## RDH13 – Retinol dehydrogenase 13 in Chlorocebus sabaeus

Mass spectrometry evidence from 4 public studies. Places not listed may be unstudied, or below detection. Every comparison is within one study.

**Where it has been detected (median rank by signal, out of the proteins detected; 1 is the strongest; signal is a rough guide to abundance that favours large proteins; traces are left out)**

Vero E6 cells  no. 2300 of 4000 (1 study)
COS-7 cells  no. 3800 of 7900 (1 study)
Vero E6 cells (Chlorocebus sabaeus with Severe acute respiratory syndrome coronavirus 2)  no. 2900 of 4400 (3 studies, 2500 to 4100)